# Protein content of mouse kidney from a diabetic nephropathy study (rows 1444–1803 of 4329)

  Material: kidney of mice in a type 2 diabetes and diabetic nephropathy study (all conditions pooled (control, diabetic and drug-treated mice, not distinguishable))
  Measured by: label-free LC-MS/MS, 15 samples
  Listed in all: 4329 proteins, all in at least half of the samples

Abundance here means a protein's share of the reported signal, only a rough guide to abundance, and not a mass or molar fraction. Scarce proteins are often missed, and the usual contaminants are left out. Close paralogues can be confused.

  Alpha-mannosidase 2 (Man2a1): 78 ppm
  Ras-related protein Ral-B (Ralb): 77 ppm
  Hypoxanthine-guanine phosphoribosyltransferase (Hprt1): 77 ppm
  Pre-mRNA-processing factor 19 (Prpf19): 77 ppm
  ATP-binding cassette sub-family E member 1 (Abce1): 77 ppm
  Protein LSM12 (Lsm12): 77 ppm
  Microtubule-associated protein 4 (Map4): 77 ppm
  Haloacid dehalogenase-like hydrolase domain-containing protein 2 (Hdhd2): 77 ppm
  Epidermal growth factor receptor kinase substrate 8-like protein 2 (Eps8l2): 77 ppm
  Nucleosome assembly protein 1-like 1 (Nap1l1): 77 ppm
  Peripheral plasma membrane protein CASK (Cask): 77 ppm
  Microsomal glutathione S-transferase 1 (Mgst1): 77 ppm
  U1 small nuclear ribonucleoprotein 70 kDa (Snrnp70): 77 ppm
  Methylmalonyl-CoA epimerase, mitochondrial (Mcee): 76 ppm
  Bcl-2-like protein 13 (Bcl2l13): 76 ppm
  Rootletin (Crocc): 76 ppm
  CD82 antigen (Cd82): 76 ppm
  Translocator protein (Tspo): 76 ppm
  Histidine--tRNA ligase, cytoplasmic (Hars1): 76 ppm
  ADP-ribosylation factor 6 (Arf6): 76 ppm
  Reticulocalbin-2 (Rcn2): 76 ppm
  Outer mitochondrial transmembrane helix translocase (Atad1): 76 ppm
  Glycine dehydrogenase (decarboxylating), mitochondrial (Gldc): 76 ppm
  Myosin phosphatase Rho-interacting protein (Mprip): 75 ppm
  Beta-centractin (Actr1b): 75 ppm
  GDP-L-fucose synthase (Gfus): 75 ppm
  Adenylosuccinate synthetase isozyme 2 (Adss2): 75 ppm
  Large ribosomal subunit protein eL33 (Rpl35a): 75 ppm
  GTPase IMAP family member 4 (Gimap4): 75 ppm
  Lysosome-associated membrane glycoprotein 2 (Lamp2): 75 ppm
  RuvB-like 1 (Ruvbl1): 75 ppm
  Protein phosphatase 1 regulatory subunit 7 (Ppp1r7): 74 ppm
  Carnitine O-palmitoyltransferase 1, muscle isoform (Cpt1b): 74 ppm
  Phosphomannomutase 2 (Pmm2): 74 ppm
  Plasma protease C1 inhibitor (Serping1): 74 ppm
  Large ribosomal subunit protein mL39 (Mrpl39): 74 ppm
  Mitochondrial import inner membrane translocase subunit TIM50 (Timm50): 74 ppm
  Proteasome subunit alpha type-4 (Psma4): 73 ppm
  Voltage-dependent calcium channel subunit alpha-2/delta-1 (Cacna2d1): 73 ppm
  Large ribosomal subunit protein eL24 (Rpl24): 73 ppm
  NADH-ubiquinone oxidoreductase chain 5 (Mtnd5): 73 ppm
  Integral membrane protein 2B (Itm2b): 73 ppm
  Small glutamine-rich tetratricopeptide repeat-containing protein alpha (Sgta): 73 ppm
  HIG1 domain family member 1A, mitochondrial (Higd1a): 73 ppm
  Probable ATP-dependent RNA helicase DDX6 (Ddx6): 73 ppm
  Dihydropyrimidinase (Dpys): 73 ppm
  Gamma-soluble NSF attachment protein (Napg): 73 ppm
  Cofilin-2 (Cfl2): 73 ppm
  Chondroitin sulfate proteoglycan 4 (Cspg4): 73 ppm
  Integrin beta-2 (Itgb2): 73 ppm
  MICOS complex subunit Mic25 (Chchd6): 72 ppm
  Ubiquitin carboxyl-terminal hydrolase isozyme L1 (Uchl1): 72 ppm
  Eukaryotic peptide chain release factor GTP-binding subunit ERF3A (Gspt1): 72 ppm
  Glucose-6-phosphatase catalytic subunit 1 (G6pc1): 72 ppm
  Heterogeneous nuclear ribonucleoprotein Q (Hnrnpr): 72 ppm
  NADH dehydrogenase [ubiquinone] 1 beta subcomplex subunit 6 (Ndufb6): 72 ppm
  Gamma-adducin (Add3): 72 ppm
  Protein Niban 2 (Niban2): 72 ppm
  Dolichyl-diphosphooligosaccharide--protein glycosyltransferase subunit DAD1 (Dad1): 72 ppm
  Myosin regulatory light polypeptide 9 (Myl9): 72 ppm
  Guanine nucleotide-binding protein subunit alpha-13 (Gna13): 72 ppm
  UV excision repair protein RAD23 homolog B (Rad23b): 72 ppm
  Tensin-2 (Tns2): 72 ppm
  Regenerating islet-derived protein 3-gamma (Reg3g): 72 ppm
  Trifunctional purine biosynthetic protein adenosine-3 (Gart): 72 ppm
  COP9 signalosome complex subunit 3 (Cops3): 71 ppm
  Oxysterol-binding protein 1 (Osbp): 71 ppm
  Lysosomal acid lipase/cholesteryl ester hydrolase (Lipa): 71 ppm
  Laminin subunit alpha-4 (Lama4): 71 ppm
  Leucyl-cystinyl aminopeptidase (Lnpep): 71 ppm
  DNA topoisomerase 2-beta (Top2b): 71 ppm
  MICOS complex subunit MIC13 (Micos13): 71 ppm
  Complement factor I (Cfi): 70 ppm
  ATP-dependent clpX-like chaperone, mitochondrial (Clpx): 70 ppm
  Coronin-7 (Coro7): 70 ppm
  Splicing factor 3B subunit 1 (Sf3b1): 70 ppm
  Heat shock 70 kDa protein 12A (Hspa12a): 70 ppm
  Calcium-binding protein 39-like (Cab39l): 70 ppm
  Mitochondrial potassium channel ATP-binding subunit (Abcb8): 70 ppm
  Hydroxymethylglutaryl-CoA synthase, mitochondrial (Hmgcs2): 70 ppm
  Heme-binding protein 1 (Hebp1): 70 ppm
  Inter-alpha-trypsin inhibitor heavy chain H3 (Itih3): 70 ppm
  Guanine nucleotide-binding protein subunit alpha-11 (Gna11): 70 ppm
  Septin-9 (Septin9): 70 ppm
  Protein DEK (Dek): 70 ppm
  DNA topoisomerase 1 (Top1): 70 ppm
  Palladin (Palld): 70 ppm
  Putative lipid scramblase CLPTM1 (Clptm1): 69 ppm
  Serine/threonine-protein phosphatase 5 (Ppp5c): 69 ppm
  Thimet oligopeptidase (Thop1): 69 ppm
  Ribonuclease 4 (Rnase4): 69 ppm
  Vacuolar protein sorting-associated protein VTA1 homolog (Vta1): 69 ppm
  Periplakin (Ppl): 69 ppm
  Integrin beta-6 (Itgb6): 69 ppm
  Mitochondrial carrier homolog 1 (Mtch1): 69 ppm
  RNA-binding protein EWS (Ewsr1): 69 ppm
  Endoplasmic reticulum resident protein 29 (Erp29): 69 ppm
  Thioredoxin, mitochondrial (Txn2): 69 ppm
  Sorting nexin-27 (Snx27): 69 ppm
  Ubiquitin carboxyl-terminal hydrolase isozyme L3 (Uchl3/Uchl4): 69 ppm
  Spondin-1 (Spon1): 69 ppm
  ATP-binding cassette sub-family C member 2 (Abcc2): 68 ppm
  Glutamine--fructose-6-phosphate aminotransferase [isomerizing] 1 (Gfpt1): 68 ppm
  Acetoacetyl-CoA synthetase (Aacs): 68 ppm
  Small ribosomal subunit protein eS28 (Rps28): 68 ppm
  Paxillin (Pxn): 68 ppm
  Protein PALS2 (Pals2): 68 ppm
  SWI/SNF complex subunit SMARCC1 (Smarcc1): 68 ppm
  Protein 4.1 (Epb41): 68 ppm
  Surfeit locus protein 4 (Surf4): 68 ppm
  Clathrin interactor 1 (Clint1): 68 ppm
  Ankycorbin (Rai14): 68 ppm
  Astrocytic phosphoprotein PEA-15 (Pea15): 68 ppm
  Tyrosine--tRNA ligase, cytoplasmic (Yars1): 67 ppm
  C-type mannose receptor 2 (Mrc2): 67 ppm
  Sodium-dependent phosphate transport protein 2A (Slc34a1): 67 ppm
  Transmembrane emp24 domain-containing protein 7 (Tmed7): 67 ppm
  Dystroglycan 1 (Dag1): 67 ppm
  CD74 antigen (Invariant polypeptide of major histocompatibility complex, class II antigen-associated) (Cd74): 67 ppm
  Prominin-1 (Prom1): 67 ppm
  Splicing factor U2AF 35 kDa subunit (U2af1): 67 ppm
  Eukaryotic translation initiation factor 4 gamma 2 (Eif4g2): 67 ppm
  Fatty acid-binding protein 5 (Fabp5): 67 ppm
  Tripeptidyl-peptidase 2 (Tpp2): 67 ppm
  Protein sidekick-1 (Sdk1): 67 ppm
  Mimecan (Ogn): 67 ppm
  Syntenin-1 (Sdcbp): 67 ppm
  Prefoldin subunit 3 (Vbp1): 67 ppm
  Cingulin-like protein 1 (Cgnl1): 66 ppm
  Nephronectin (Npnt): 66 ppm
  3 beta-hydroxysteroid dehydrogenase/Delta 5-->4-isomerase type 3 (Hsd3b3/Hsd3b6): 66 ppm
  Echinoderm microtubule-associated protein-like 4 (Eml4): 66 ppm
  Selenide, water dikinase 2 (Sephs2): 66 ppm
  Atypical kinase COQ8A, mitochondrial (Coq8a): 66 ppm
  GTP-binding protein (Ifi47): 66 ppm
  ER membrane protein complex subunit 1 (Emc1): 66 ppm
  C-terminal-binding protein 1 (Ctbp1): 66 ppm
  Retinol-binding protein 4 (Rbp4): 66 ppm
  Monoglyceride lipase (Mgll): 65 ppm
  5'-nucleotidase (Nt5e): 65 ppm
  Apoptosis inhibitor 5 (Api5): 65 ppm
  FAS-associated factor 2 (Faf2): 65 ppm
  Cullin-3 (Cul3): 65 ppm
  Selenide, water dikinase 1 (Sephs1): 65 ppm
  OCIA domain-containing protein 1 (Ociad1): 65 ppm
  2-methoxy-6-polyprenyl-1,4-benzoquinol methylase, mitochondrial (Coq5): 65 ppm
  Proteasome subunit alpha type-2 (Psma2): 65 ppm
  DNA repair nuclease/redox regulator APEX1 (Apex1): 65 ppm
  Casein kinase II subunit alpha (Csnk2a1): 64 ppm
  D-3-phosphoglycerate dehydrogenase (Phgdh): 64 ppm
  Polypeptide N-acetylgalactosaminyltransferase 11 (Galnt11): 64 ppm
  Transmembrane emp24 domain-containing protein 4 (Tmed4): 64 ppm
  Fatty-acid amide hydrolase 1 (Faah): 64 ppm
  SERPINE1 mRNA-binding protein 1 (Serbp1): 64 ppm
  Collectrin (Cltrn): 64 ppm
  Serine/threonine-protein phosphatase 2A activator (Ptpa): 64 ppm
  Sialoadhesin (Siglec1): 64 ppm
  Cyclic GMP-AMP phosphodiesterase SMPDL3A (Smpdl3a): 64 ppm
  Protein mono-ADP-ribosyltransferase PARP3 (Parp3): 64 ppm
  N-acetylglucosamine-6-phosphate deacetylase (Amdhd2): 64 ppm
  Serrate RNA effector molecule homolog (Srrt): 64 ppm
  Protein PML (Pml): 64 ppm
  Serine/threonine-protein kinase PAK 2 (Pak2): 63 ppm
  SH3 domain-binding glutamic acid-rich-like protein 3 (Sh3bgrl3): 63 ppm
  Ribosome maturation protein SBDS (Sbds): 63 ppm
  3-alpha-hydroxysteroid dehydrogenase type 1 (Akr1c14): 63 ppm
  NADH dehydrogenase [ubiquinone] 1 beta subcomplex subunit 3 (Ndufb3): 63 ppm
  Apolipoprotein C-III (Apoc3): 63 ppm
  Cadherin-related family member 5 (Cdhr5): 63 ppm
  RNA-binding protein 39 (Rbm39): 63 ppm
  Tumor protein D52 (Tpd52): 63 ppm
  Nuclear pore complex protein Nup85 (Nup85): 63 ppm
  CD63 antigen (Cd63): 63 ppm
  Reticulocalbin-3 (Rcn3): 63 ppm
  Laminin subunit alpha-1 (Lama1): 63 ppm
  Beta-2-microglobulin (B2m): 63 ppm
  Casein kinase II subunit alpha' (Csnk2a2): 62 ppm
  AP-2 complex subunit sigma (Ap2s1): 62 ppm
  Ubiquitin-like protein NEDD8 (Nedd8): 62 ppm
  Protein kinase C and casein kinase II substrate protein 3 (Pacsin3): 62 ppm
  Tubulin alpha-1C chain (Tuba1c): 62 ppm
  Heat shock 70 kDa protein 4L (Hspa4l): 62 ppm
  Ig lambda-1 chain C region (LOC207685): 62 ppm
  LIM domain and actin-binding protein 1 (Lima1): 62 ppm
  Transmembrane 9 superfamily member 2 (Tm9sf2): 62 ppm
  Ras-related protein R-Ras (Rras): 62 ppm
  Stomatin-like protein 2, mitochondrial (Stoml2): 62 ppm
  Cold shock domain-containing protein E1 (Csde1): 62 ppm
  Mitochondrial glutamate carrier 1 (Slc25a22): 62 ppm
  Dipeptidyl peptidase 2 (Dpp7): 61 ppm
  Far upstream element-binding protein 2 (Khsrp): 61 ppm
  Mitochondrial outer membrane protein SLC25A46 (Slc25a46): 61 ppm
  Mitochondrial adenyl nucleotide antiporter SLC25A24 (Slc25a24): 61 ppm
  ATPase GET3 (Get3): 61 ppm
  Unconventional myosin-Vb (Myo5b): 61 ppm
  Cytochrome P450 4A14 (Cyp4a14): 61 ppm
  Stalled ribosome sensor GCN1 (Gcn1): 61 ppm
  Lysosome membrane protein 2 (Scarb2): 61 ppm
  Transmembrane emp24 domain-containing protein 9 (Tmed9): 61 ppm
  Flotillin-1 (Flot1): 61 ppm
  KH domain-containing, RNA-binding, signal transduction-associated protein 1 (Khdrbs1): 61 ppm
  11-beta-hydroxysteroid dehydrogenase 1 (Hsd11b1): 60 ppm
  BOS complex subunit NCLN (Ncln): 60 ppm
  Twinfilin-2 (Twf2): 60 ppm
  SUMO-conjugating enzyme UBC9 (Ube2i): 60 ppm
  Ribose-phosphate pyrophosphokinase 1 (Prps1): 60 ppm
  Splicing factor 3A subunit 3 (Sf3a3): 60 ppm
  Actin-like protein 6A (Actl6a): 60 ppm
  Inter-alpha-trypsin inhibitor heavy chain H1 (Itih1): 60 ppm
  Lysosomal alpha-mannosidase (Man2b1): 60 ppm
  Ran GTPase-activating protein 1 (Rangap1): 60 ppm
  Eukaryotic translation initiation factor 4E (Eif4e): 60 ppm
  Transcription factor BTF3 (Btf3): 59 ppm
  Paralemmin-1 (Palm): 59 ppm
  Sorting nexin-5 (Snx5): 59 ppm
  Immunoglobulin kappa variable 5-39 (Igkv5-39): 59 ppm
  Receptor expression-enhancing protein 5 (Reep5): 59 ppm
  Adapter molecule crk (Crk): 59 ppm
  E3 ubiquitin-protein ligase NEDD4 (Nedd4): 59 ppm
  Major urinary protein 3 (Mup3): 59 ppm
  Protein SEC13 homolog (Sec13): 59 ppm
  Exocyst complex component 4 (Exoc4): 59 ppm
  SUMO-activating enzyme subunit 2 (Uba2): 59 ppm
  E3 ubiquitin-protein ligase HUWE1 (Huwe1): 59 ppm
  Charged multivesicular body protein 4b (Chmp4b): 59 ppm
  Fibulin-1 (Fbln1): 59 ppm
  Complement component C9 (C9): 59 ppm
  Protein transport protein Sec16A (Sec16a): 59 ppm
  5'-AMP-activated protein kinase subunit gamma-1 (Prkag1): 59 ppm
  Rap1 GTPase-GDP dissociation stimulator 1 (Rap1gds1): 59 ppm
  Podocalyxin (Podxl): 58 ppm
  Histone deacetylase 1 (Hdac1): 58 ppm
  Syntaxin-binding protein 3 (Stxbp3): 58 ppm
  Calcium-binding protein 39 (Cab39): 58 ppm
  NADH-ubiquinone oxidoreductase chain 4 (Mtnd4): 58 ppm
  Pyridine nucleotide-disulfide oxidoreductase domain-containing protein 2 (Pyroxd2): 58 ppm
  Mitochondrial coenzyme A transporter SLC25A42 (Slc25a42): 58 ppm
  Chymase (Cma1): 58 ppm, detected in 14 of 15
  Caveolae-associated protein 2 (Cavin2): 58 ppm
  Aldehyde dehydrogenase, cytosolic 1 (Aldh1a7): 58 ppm
  GMP synthase [glutamine-hydrolyzing] (Gmps): 57 ppm
  E3 ubiquitin/ISG15 ligase TRIM25 (Trim25): 57 ppm
  Band 4.1-like protein 5 (Epb41l5): 57 ppm
  3-oxoacyl-[acyl-carrier-protein] reductase (Cbr4): 57 ppm
  Harmonin (Ush1c): 57 ppm
  Allograft inflammatory factor 1-like (Aif1l): 57 ppm
  COP9 signalosome complex subunit 6 (Cops6): 57 ppm
  Alanyl-tRNA editing protein Aarsd1 (Aarsd1): 57 ppm
  Kinesin light chain 4 (Klc4): 57 ppm
  Tumor-associated calcium signal transducer 2 (Tacstd2): 57 ppm
  Alpha-2-antiplasmin (Serpinf2): 57 ppm
  Transcriptional regulator protein Pur-beta (Purb): 57 ppm
  Interferon-induced protein with tetratricopeptide repeats 3 (Ifit3): 57 ppm
  Antiviral innate immune response effector IFIT1 (Ifit1): 57 ppm
  Torsin-1A-interacting protein 1 (Tor1aip1): 57 ppm
  Guanylate-binding protein 2 (Gbp2): 56 ppm
  [Pyruvate dehydrogenase (acetyl-transferring)] kinase isozyme 2, mitochondrial (Pdk2): 56 ppm
  Mitochondrial import inner membrane translocase subunit TIM44 (Timm44): 56 ppm
  Ubiquitin-conjugating enzyme E2 K (Ube2k): 56 ppm
  Glutathione S-transferase theta-3 (Gstt3): 56 ppm
  Myosin, light chain 12A, regulatory, non-sarcomeric (Myl12a): 56 ppm
  Ubiquitin carboxyl-terminal hydrolase 24 (Usp24): 56 ppm
  Guanine nucleotide-exchange factor SEC12 (Preb): 56 ppm
  Arylsulfatase B (Arsb): 56 ppm
  Tubulin--tyrosine ligase-like protein 12 (Ttll12): 56 ppm
  Peptidyl-prolyl cis-trans isomerase D (Ppid): 56 ppm
  Eukaryotic translation initiation factor 6 (Eif6): 56 ppm
  Endoplasmic reticulum-Golgi intermediate compartment protein 3 (Ergic3): 56 ppm
  Protein NipSnap homolog 3B (Nipsnap3b): 56 ppm
  Neuroplastin (Nptn): 56 ppm
  Apoptotic chromatin condensation inducer in the nucleus (Acin1): 56 ppm
  Cell cycle control protein 50A (Tmem30a): 56 ppm
  Transmembrane protein 43 (Tmem43): 56 ppm
  NADH dehydrogenase [ubiquinone] 1 alpha subcomplex subunit 11 (Ndufa11): 56 ppm
  Epidermal growth factor receptor substrate 15 (Eps15): 56 ppm
  Large neutral amino acids transporter small subunit 4 (Slc43a2): 56 ppm
  Nuclear transport factor 2 (Nutf2): 55 ppm
  Ubiquitin carboxyl-terminal hydrolase 7 (Usp7): 55 ppm
  Mitochondrial disaggregase (Clpb): 55 ppm
  Phosphoenolpyruvate carboxykinase [GTP], mitochondrial (Pck2): 55 ppm
  Geranylgeranyl transferase type-2 subunit beta (Rabggtb): 55 ppm
  Small ribosomal subunit protein uS14 (Rps29): 55 ppm
  Histone deacetylase complex subunit SAP18 (Sap18): 55 ppm
  Protein transport protein Sec61 subunit alpha isoform 1 (Sec61a1): 55 ppm
  CUGBP Elav-like family member 1 (Celf1): 55 ppm
  Eukaryotic translation initiation factor 2 subunit 2 (Eif2s2): 55 ppm
  Sodium-coupled monocarboxylate transporter 1 (Slc5a8): 55 ppm
  SEC23-interacting protein (Sec23ip): 54 ppm
  Poly(U)-binding-splicing factor PUF60 (Puf60): 54 ppm
  Gamma-glutamylcyclotransferase (Ggct): 54 ppm
  Structural maintenance of chromosomes protein 1A (Smc1a): 54 ppm
  Carbonic anhydrase 15 (Ca15): 54 ppm
  Monocarboxylate transporter 1 (Slc16a1): 54 ppm
  Phosphatidylinositol transfer protein beta isoform (Pitpnb): 54 ppm
  Intercellular adhesion molecule 1 (Icam1): 54 ppm
  Pyridoxine-5'-phosphate oxidase (Pnpo): 54 ppm
  Glutaredoxin-related protein 5, mitochondrial (Glrx5): 54 ppm
  Nardilysin (Nrdc): 54 ppm
  Coatomer subunit gamma-2 (Copg2): 54 ppm
  Serine/threonine-protein phosphatase PP1-beta catalytic subunit (Ppp1cb): 54 ppm
  Complement component receptor 1-like protein (Cr1l): 54 ppm
  Amyloid-beta precursor protein (App): 54 ppm
  CD5 antigen-like (Cd5l): 54 ppm
  Elongation factor Ts, mitochondrial (Tsfm): 53 ppm
  Ribosomal protein S6 kinase alpha-3 (Rps6ka3): 53 ppm
  Luc7-like protein 3 (Luc7l3): 53 ppm
  Mannosyl-oligosaccharide glucosidase (Mogs): 53 ppm
  Rho-associated protein kinase 2 (Rock2): 53 ppm
  AFG1-like ATPase (Afg1l): 53 ppm
  Phosphatidylinositol-glycan-specific phospholipase D (Gpld1): 53 ppm
  Cytochrome c oxidase subunit 7A1, mitochondrial (Cox7a1): 53 ppm
  Zinc-alpha-2-glycoprotein (Azgp1): 53 ppm
  Protein transport protein Sec61 subunit beta (Sec61b): 53 ppm
  ADP-ribosylation factor-like protein 8A (Arl8a): 53 ppm
  Methionine adenosyltransferase 2 subunit beta (Mat2b): 53 ppm
  Phosphopantothenate--cysteine ligase (Ppcs): 53 ppm
  Succinate dehydrogenase [ubiquinone] cytochrome b small subunit, mitochondrial (Sdhd): 53 ppm
  Small ribosomal subunit protein eS26 (Rps26): 53 ppm
  Profilin-2 (Pfn2): 53 ppm
  Cytochrome P450 2D9 (Cyp2d9): 53 ppm
  Ras-related protein Rab-8A (Rab8a): 53 ppm
  Carboxypeptidase M (Cpm): 53 ppm
  Signal peptide peptidase (Hm13): 52 ppm
  Peroxisomal biogenesis factor 19 (Pex19): 52 ppm
  Dual specificity mitogen-activated protein kinase kinase 1 (Map2k1): 52 ppm
  Mitogen-activated protein kinase 14 (Mapk14): 52 ppm
  Solute carrier family 23 member 1 (Slc23a1): 52 ppm
  Heterogeneous nuclear ribonucleoprotein H2 (Hnrnph2): 52 ppm
  Epidermal growth factor receptor substrate 15-like 1 (Eps15l1): 52 ppm
  Proteasome subunit beta type-7 (Psmb7): 52 ppm
  Vasodilator-stimulated phosphoprotein (Vasp): 52 ppm
  Cullin-2 (Cul2): 52 ppm
  Golgin B1 (Golgb1): 52 ppm
  Small ribosomal subunit protein mS29 (Dap3): 52 ppm
  Signal peptidase complex subunit 1 (Spcs1): 52 ppm
  Translational activator of cytochrome c oxidase 1 (Taco1): 52 ppm
  Thrombospondin-1 (Thbs1): 52 ppm
  Sideroflexin-2 (Sfxn2): 52 ppm
  Nicotinate phosphoribosyltransferase (Naprt): 52 ppm
  26S proteasome non-ATPase regulatory subunit 8 (Psmd8): 52 ppm
  5-formyltetrahydrofolate cyclo-ligase (Mthfs): 51 ppm
  COP9 signalosome complex subunit 7a (Cops7a): 51 ppm
  Fascin (Fscn1): 51 ppm
  Copper-transporting ATPase 1 (Atp7a): 51 ppm
  Translin (Tsn): 51 ppm
  Thiamine pyrophosphokinase 1 (Tpk1): 51 ppm
  Phosphoribosylformylglycinamidine synthase (Pfas): 51 ppm
  Inhibitor of carbonic anhydrase (Inhca): 51 ppm
  Importin-7 (Ipo7): 51 ppm
  Dihydrofolate reductase (Dhfr): 51 ppm
  m7GpppX diphosphatase (Dcps): 51 ppm
  Calcineurin B homologous protein 1 (Chp1): 51 ppm
  Crk-like protein (Crkl): 51 ppm
  SUN domain-containing protein 2 (Sun2): 51 ppm
  Hepatocyte growth factor-regulated tyrosine kinase substrate (Hgs): 51 ppm
  Protein phosphatase 1A (Ppm1a): 51 ppm
  CD151 antigen (Cd151): 51 ppm
  Eukaryotic translation initiation factor 3 subunit K (Eif3k): 51 ppm
  Platelet-derived growth factor receptor beta (Pdgfrb): 51 ppm
  Rho GTPase-activating protein 17 (Arhgap17): 51 ppm